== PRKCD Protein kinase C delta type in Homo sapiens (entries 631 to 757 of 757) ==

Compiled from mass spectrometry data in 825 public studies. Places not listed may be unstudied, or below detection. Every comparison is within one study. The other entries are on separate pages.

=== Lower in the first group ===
hepatocellular carcinoma vs intrahepatic cholangiocarcinoma on normal liver [fresh-frozen tumour tissue from patients with liver or bile duct cancers]: 6.1x (n=6)
M2a vs M1 polarization, both in 2D culture [human macrophages cultured on type I collagen]: 2.6x (n=2)
co-culture with neural progenitor cells vs spheroids alone [human MCF-7 breast cancer cells FACS-sorted from 3D spheroids]: 1.3x (n=4)
formalin-fixed paraffin-embedded vs fresh frozen preservation [WHO grade I meningioma tumour tissue from patients]: 1.6x (n=8)
PMA vs untreated [human MO3.13 oligodendroglial cell line]: quantified only in Control (n=3)
100 nM crenolanib vs DMSO control [extracellular vesicles secreted by human MOLM-14 acute myeloid leukemia cells]: 1.4x (n=3)
10 nM crenolanib plus 50 nM HPI-1 vs DMSO control [extracellular vesicles secreted by human MOLM-14 acute myeloid leukemia cells]: 1.4x (n=3)
day 8 vs day 0 of neuronal induction, 2D culture [human ReNcell neural stem cells differentiated into neurons]: 1.5x (n=2)
day 18 vs day 0 of neuronal induction, 2D culture [human ReNcell neural stem cells differentiated into neurons]: 1.3x (n=2)
48 h after enzymatic dissociation vs undissociated monolayer [human induced pluripotent stem cell-derived retinal pigment epithelium monolayers]: 1.3x (n=3)
palbociclib alone (enlarged) vs palbociclib plus Torin1 for 6 days [human RPE1 cells arrested in G1 with palbociclib]: 1.5x (n=3)
differentiation for 10 days vs undifferentiated, wild type [human SH-SY5Y neuroblastoma cells]: 1.6x (n=3)
primary ciliary dyskinesia vs cystic fibrosis before therapy [sputum of adults and adolescents]: 2x (n=29)
8 days vs 0 min of differentiation [human pluripotent stem cells differentiating into cerebral organoids]: 1.4x (n=4)
MZ1-resistant vs parental [human SUM159 breast cancer cells]: 1.5x (n=4)
semantic dementia vs non-demented controls [laser-microdissected grey matter of temporal cortex from human post-mortem brain]: 1.7x (n=22)
early-onset Alzheimer's disease vs age-matched cognitively unimpaired younger controls [post-mortem middle temporal lobe grey matter from human donors]: 1.5x (n=11)
OPE mixture 1:20,000 vs vehicle [human THP-1 macrophages]: 1.9x (n=3)
PMA-differentiated M0 macrophages vs undifferentiated THP-1 monocytes [PMA-differentiated human THP-1 macrophages vs human THP-1 cells]: 1.6x (n=3)
prostratin vs untreated [human U1 promonocytic cells latently infected with HIV-1]: 1.3x (n=3)
DON plus prostratin vs untreated [human U1 promonocytic cells latently infected with HIV-1]: 1.4x (n=3)
TNF plus Smac mimetic (7 h) vs untreated [culture supernatant of human U937 cells]: 2.5x (n=4)
prostratin vs untreated [human U937 promonocytic cells]: 1.5x (n=3)

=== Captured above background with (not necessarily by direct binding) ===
TwinStrep-AMPK alpha1 pull-down vs vector control pull-down [Strep affinity pull-downs from human HEK293T cells]: 7.1x (n=3)
NUDT5-3xFlag pull-down vs untagged control pull-down [anti-FLAG pull-downs from human HEK293T cells]: 4.1x (n=3, technical repeats)
NUDT5 Y74F-3xFlag pull-down vs untagged control pull-down [anti-FLAG pull-downs from human HEK293T cells]: 2.8x (n=3, technical repeats)
PRICKLE2 miniTurboID vs miniTurboID alone [streptavidin pull-downs of biotinylated proteins from human HEK293 T-REx cells expressing miniTurboID-V5]: 3x (n=5)
anti-USP15 IP vs IgG IP, both after mitomycin C [immunoprecipitates from human MV4-11 acute myeloid leukemia cells]: 2.2x (n=3)
endocytosed biotinylated capture vs control capture, hypoxia [streptavidin pull-downs from patient-derived glioblastoma culture U3047MG]: quantified only in Endocytosed hypoxia (n=3)
StcE E447D pull-down vs unenriched lysate [StcE E447D mucin pull-downs from human SK-BR-3 breast cancer cell lysate vs human SK-BR-3 breast cancer cell lysate]: 13x (n=3)

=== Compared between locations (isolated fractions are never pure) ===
primary adipocytes vs stromal vascular fraction [Homo sapiens]: 2.7x higher (n=7)
immune-enriched vs tumor-enriched cellular neighborhood [archival FFPE triple-negative breast cancer tissue, laser-microdissected cellular neighborhoods]: 3.9x higher (n=4)
nucleus vs cytosol, resting cells [Homo sapiens CD4+ T cells]: 4.2x lower (n=3)
membrane/organelle fraction vs cytosol, resting cells [Homo sapiens CD4+ T cells]: 3x lower (n=3)
isolated cerebral vessels vs bulk cortical tissue [cortical brain tissue of healthy adult humans]: 2.7x lower (n=4)
HCT116 vs HCT15 cells, both with BSA vehicle [Homo sapiens]: 5.7x higher (n=6)
nuclear fraction vs cytoplasmic fraction [Homo sapiens HEK293F cells]: 2.2x lower (n=4)
microsomes vs cell lysate [human HEK293T cells expressing cleavable epitope-tagged REEP5]: 2.9x higher (n=3)
microsomes vs cell lysate [human HEK293T cells expressing cleavable epitope-tagged SEC61b]: 2.2x higher (n=3)
HepG2 cells vs PH5CH hepatocytes [Homo sapiens]: 1.9x higher (n=3)
HLE cells vs PH5CH hepatocytes [Homo sapiens]: 4.6x lower (n=3)
HT-29 cells vs iPSCs [Homo sapiens]: 1.7x higher (n=3)
hiPS cells vs HEK293 cells, both carrying inducible KRAB-dCas9 [Homo sapiens]: 5.1x lower (n=3)
100,000 g pellet vs 10,000 g pellet [extracellular vesicles from conditioned medium of human Jurkat cells]: 3.3x higher (n=3)
left atrium vs left ventricle [human heart tissue biopsies from patients undergoing mitral valve surgery]: 2.9x higher (n=3)
islets vs exocrine tissue, non-pregnant [Homo sapiens]: 1.5x lower (n=6)
RS4;11 B-ALL cells vs EBV B lymphoblastoid cells [Homo sapiens cell surface]: 3.1x lower (n=3)
extracellular vesicles vs whole cell lysate [Homo sapiens trophectoderm stem cells]: 3.4x higher (n=6)
whole adipose tissue vs stromal vascular fraction [Homo sapiens]: 1.7x higher (n=7)

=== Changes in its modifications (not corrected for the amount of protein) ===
K222 GlyGly(K) remnant of ubiquitin and ISG15 conjugation (Q05655): ISG15 knockdown vs control [lipid droplets isolated from oleic acid-treated, Mycobacterium tuberculosis-infected human THP-1 macrophages]: 2.7x lower (n=3)
K357 GlyGly(K) remnant of ubiquitin and ISG15 conjugation (Q05655): ISG15 knockdown vs control [lipid droplets isolated from oleic acid-treated, Mycobacterium tuberculosis-infected human THP-1 macrophages]: 1.9x lower (n=3)
S130 phosphorylation (Q05655): 10% serum (10 min) vs untreated [human BT-474 cells]: 1.8x lower (n=4)
S130 phosphorylation (Q05655): 10% serum (10 min) vs untreated [human DLD-1 cells]: 5.9x higher (n=4)
S130 phosphorylation (Q05655): 10% serum (10 min) vs untreated [human HaCaT cells]: 8x higher (n=4)
S130 phosphorylation (Q05655): 10% serum (10 min) vs untreated [human ML-1 cells]: 7.5x higher (n=4)
S133 phosphorylation (Q05655): 30 min anti-IgM stimulation vs unstimulated, both with DMSO solvent [human BL-2 Burkitt lymphoma cells]: 4.5x higher (n=2)
S302 phosphorylation (Q05655): CRP-XL (10 µg/ml, 5 min) vs resting [washed blood platelets from healthy adult volunteers]: 3.9x higher (n=5)
S302 phosphorylation (Q05655): 10% serum (10 min) vs untreated [human ML-1 cells]: 56x lower (n=4)
S302 phosphorylation (Q05655): 2 µM rosiglitazone vs solvent control [differentiated human SGBS adipocytes at day 12]: quantified only in rosiglitazone (n=4)
S304 phosphorylation (Q05655): 24 h after ionizing irradiation vs not irradiated, scrambled shRNA [human ACHN kidney cancer cells with scrambled shRNA]: 11x lower (n=4)
S304 phosphorylation (Q05655): 30 min anti-IgM stimulation vs unstimulated, both with DMSO solvent [human BL-2 Burkitt lymphoma cells]: 1.7x higher (n=2)
S304 phosphorylation (Q05655): CRP-XL (10 µg/ml, 5 min) vs resting [washed blood platelets from healthy adult volunteers]: 3.2x higher (n=5)
S304 phosphorylation (Q05655): 10% serum (10 min) vs untreated [human DLD-1 cells]: 7.4x higher (n=4)
S304 phosphorylation (Q05655): 10% serum (10 min) vs untreated [human HaCaT cells]: 11x higher (n=4)
S304 phosphorylation (Q05655): 10% serum (10 min) vs untreated [human ML-1 cells]: 25x higher (n=4)
S304 phosphorylation (Q05655): okadaic acid vs untreated [human retinal pigment epithelial cells]: 1.3x higher (n=3)
S304 phosphorylation (Q05655): kinase-dead DYRK1A(K188R)-SFB vs wild-type DYRK1A-SFB overexpression [human RPE-1 retinal pigment epithelial cells]: 1.5x higher (n=4)
S304 phosphorylation (Q05655): 2 µM rosiglitazone vs solvent control [differentiated human SGBS adipocytes at day 12]: 9.2x higher (n=4)
S304 phosphorylation (Q05655): SCF (8 min) vs untreated [human skin-derived mast cells cultured from skin]: 4.4x higher (n=3)
S304 phosphorylation (Q05655): SCF (30 min) vs untreated [human skin-derived mast cells cultured from skin]: 4x higher (n=3)
S304 phosphorylation (Q05655): SCF (8 min) vs untreated [human skin-derived mast cells cultured from foreskin tissue]: 4.4x higher (n=3)
S304 phosphorylation (Q05655): SCF (30 min) vs untreated [human skin-derived mast cells cultured from foreskin tissue]: 4x higher (n=3)
S304 phosphorylation (Q05655): LB-100 (4 µM, 12 h) vs untreated [human SW-480 colorectal adenocarcinoma cells]: 1.5x higher (n=4)
S304 phosphorylation (Q05655): trametinib (1 µM, 2 h) vs DMSO [human WM239a melanoma cells stably expressing BRAF V600E]: 3.2x lower (n=4)
S306 phosphorylation (Q05655): 30 min anti-IgM stimulation vs unstimulated, both with DMSO solvent [human BL-2 Burkitt lymphoma cells]: 1.4x higher (n=2)
S306 phosphorylation (Q05655): CRP-XL (10 µg/ml, 5 min) vs resting [washed blood platelets from healthy adult volunteers]: 3.8x higher (n=5)
S307 phosphorylation (Q05655): 30 min anti-IgM stimulation vs unstimulated, both with DMSO solvent [human BL-2 Burkitt lymphoma cells]: 1.3x higher (n=2)
S341 phosphorylation (Q05655): 30 min anti-IgM stimulation vs unstimulated, both with DMSO solvent [human BL-2 Burkitt lymphoma cells]: 2x higher (n=2)
S506 phosphorylation (Q05655): YBX1 shRNA knockdown vs non-targeting shRNA [human HEL erythroleukemia cells carrying JAK2 V617F]: 16x higher (n=4)
S506 phosphorylation (Q05655): cisplatin for 24 h vs untreated, V5-CT45 cells [human OVCAR5 ovarian cancer cells]: 1.9x lower (n=4)
S645 phosphorylation (Q05655): CT45 siRNA vs control siRNA, untreated [human 59M ovarian cancer cells]: 3x lower (n=4)
S645 phosphorylation (Q05655): MRTX1257 (24 h) vs DMSO [human NCI-H358 lung cancer cells]: 1.4x higher (n=4)
S645 phosphorylation (Q05655): MRTX1257 (72 h) vs DMSO [human NCI-H358 lung cancer cells]: 1.4x higher (n=4)
S645 phosphorylation (Q05655): activation for 6 h vs unstimulated [human Jurkat T cells]: 2.1x lower (n=3)
S645 phosphorylation (Q05655): lapatinib (24 h) vs DMSO [human OE19 oesophageal adenocarcinoma cells]: 1.7x higher (n=3)
S645 phosphorylation (Q05655): cisplatin for 24 h vs untreated, V5-CT45 cells [human OVCAR5 ovarian cancer cells]: 5.8x lower (n=4)
S645 phosphorylation (Q05655): 8 days vs 0 min of differentiation [human pluripotent stem cells differentiating into cerebral organoids]: 1.6x lower (n=4)
S664 phosphorylation (Q05655): cisplatin for 24 h vs untreated, V5 control cells [human OVCAR5 ovarian cancer cells]: 2.7x lower (n=4)
S664 phosphorylation (Q05655): cisplatin for 24 h vs untreated, V5-CT45 cells [human OVCAR5 ovarian cancer cells]: 2.9x lower (n=4)
S664 phosphorylation (Q05655): vvDD-IL2 vaccinia virus infection vs mock [human PANC-1 pancreatic carcinoma cells]: 1.6x lower (n=4)
S664 phosphorylation (Q05655): okadaic acid vs untreated [human retinal pigment epithelial cells]: 1.5x higher (n=3)
S664 phosphorylation (Q05655): 8 days vs 0 min of differentiation [human pluripotent stem cells differentiating into cerebral organoids]: 1.5x lower (n=4)
T218 phosphorylation (Q05655): 10% serum (10 min) vs untreated [human BT-474 cells]: 4.2x lower (n=4)
T218 phosphorylation (Q05655): 10% serum (10 min) vs untreated [human cardiac myocytes (HCM) in culture]: 2.4x lower (n=4)
T507 phosphorylation (Q05655): 10% serum (10 min) vs untreated [human BT-474 cells]: 1.7x lower (n=4)
T507 phosphorylation (Q05655): 10% serum (10 min) vs untreated [human cardiac myocytes (HCM) in culture]: 2.2x lower (n=4)
T507 phosphorylation (Q05655): 10% serum (10 min) vs untreated [human ML-1 cells]: 1.8x lower (n=4)
T507 phosphorylation (Q05655): cisplatin for 24 h vs untreated, V5-CT45 cells [human OVCAR5 ovarian cancer cells]: 1.7x lower (n=4)
T507 phosphorylation (Q05655): vvDD-IL2 vaccinia virus infection vs mock [human PANC-1 pancreatic carcinoma cells]: 2.6x lower (n=4)
T507 phosphorylation (Q05655): soluble Siglec-9 glycopolypeptide vs vehicle, both with LPS for 5 min [CMAS knockout THP-1 macrophages stimulated with LPS]: 2.1x lower (n=3)
T507 phosphorylation (Q05655): lipid-tethered Siglec-9 glycopolypeptide vs vehicle, both with LPS for 5 min [CMAS knockout THP-1 macrophages stimulated with LPS]: 2x lower (n=3)
T511 phosphorylation (Q05655): CRP-XL (10 µg/ml, 5 min) vs resting [washed blood platelets from healthy adult volunteers]: 1.5x lower (n=5)
Y313 phosphorylation (Q05655): 30 min anti-IgM stimulation vs unstimulated, both with DMSO solvent [human BL-2 Burkitt lymphoma cells]: 2.2x higher (n=2)
Y313 phosphotyrosine (Q05655): CRP-XL (10 µg/ml, 5 min) vs resting [washed blood platelets from healthy adult volunteers]: 2.2x higher (n=5)
Y313 tyrosine phosphorylation (Q05655): CSK inhibitor (120 min) vs DMSO [human DOHH2 B-cell lymphoma cells]: 3.6x lower (n=3)
Y313 phosphorylation (Q05655): imatinib vs untreated in K562 [human K562 chronic myeloid leukemia cells and their imatinib-resistant derivative ImR]: 1.8x lower (n=4)
Y313 phosphotyrosine (pY-IP enriched phosphorylation) (Q05655): 10000 nM midostaurin vs vehicle [human MV4-11 leukemia cells]: 2.7x higher (n=2)
Y313 phosphorylation (Q05655): vvDD-IL2 vaccinia virus infection vs mock [human PANC-1 pancreatic carcinoma cells]: 1.6x higher (n=4)
Y313 phosphotyrosine (Q05655): BTK L528W vs wild-type BTK, both DMSO-treated [human TMD8 lymphoma cells expressing BTK]: 1.7x higher (n=2)
Y313 phosphotyrosine (Q05655): pirtobrutinib vs DMSO in wild-type BTK cells [human TMD8 lymphoma cells expressing BTK]: 2.4x higher (n=2)
Y313 phosphotyrosine (Q05655): pirtobrutinib vs DMSO in BTK L528W cells [human TMD8 lymphoma cells expressing BTK]: 1.8x higher (n=3)
Y313 tyrosine phosphorylation (Q05655): 3-IB-PP1 (120 min) vs DMSO [human TMD8 B-cell lymphoma cells expressing analog-sensitive CSK-T266G]: 2.2x lower (n=2)
Y313 tyrosine phosphorylation (Q05655): CSK inhibitor (120 min) vs DMSO [human TMD8 B-cell lymphoma cells]: 3.6x lower (n=3)
Y313 phosphotyrosine (Q05655): ETC-159 (56 h) vs vehicle [orthotopic xenograft tumours of human HPAF-II pancreatic cancer cells in NSG mice]: 2.4x higher (n=5)
Y334 phosphorylation (Q05655): 30 min anti-IgM stimulation vs unstimulated, both with DMSO solvent [human BL-2 Burkitt lymphoma cells]: 2.9x higher (n=2)
Y334 phosphotyrosine (Q05655): CRP-XL (10 µg/ml, 5 min) vs resting [washed blood platelets from healthy adult volunteers]: 1.8x higher (n=5)
Y334 tyrosine phosphorylation (Q05655): CSK inhibitor (15 min) vs DMSO [human DOHH2 B-cell lymphoma cells]: 1.9x higher (n=3)
Y334 tyrosine phosphorylation (Q05655): CSK inhibitor (120 min) vs DMSO [human DOHH2 B-cell lymphoma cells]: 2.6x lower (n=3)
Y334 tyrosine phosphorylation (Q05655): CSK inhibitor (15 min) vs DMSO [human HBL1 B-cell lymphoma cells]: 1.7x higher (n=3)
Y334 tyrosine phosphorylation (Q05655): CSK inhibitor (120 min) vs DMSO [human HBL1 B-cell lymphoma cells]: 1.5x lower (n=3)
Y334 phosphorylation (Q05655): DYRK1B-SFB overexpression (doxycycline, 36 h) vs DYRK1B control line [human RPE1 epithelial cells]: 1.6x higher (n=2)
Y334 tyrosine phosphorylation (Q05655): 3-IB-PP1 (15 min) vs DMSO [human TMD8 B-cell lymphoma cells expressing analog-sensitive CSK-T266G]: 1.9x higher (n=2)
Y334 tyrosine phosphorylation (Q05655): CSK inhibitor (15 min) vs DMSO [human TMD8 B-cell lymphoma cells]: 3.2x higher (n=3)
Y374 phosphotyrosine (Q05655): CRP-XL (10 µg/ml, 5 min) vs resting [washed blood platelets from healthy adult volunteers]: 1.7x lower (n=5)
Y374 tyrosine phosphorylation (Q05655): CSK inhibitor (15 min) vs DMSO [human HBL1 B-cell lymphoma cells]: 1.8x lower (n=3)
Y374 tyrosine phosphorylation (Q05655): 3-IB-PP1 (15 min) vs DMSO [human TMD8 B-cell lymphoma cells expressing analog-sensitive CSK-T266G]: 1.7x lower (n=2)
Y630 phosphorylation (Q05655): 30 min anti-IgM stimulation vs unstimulated, both with DMSO solvent [human BL-2 Burkitt lymphoma cells]: 3.1x higher (n=2)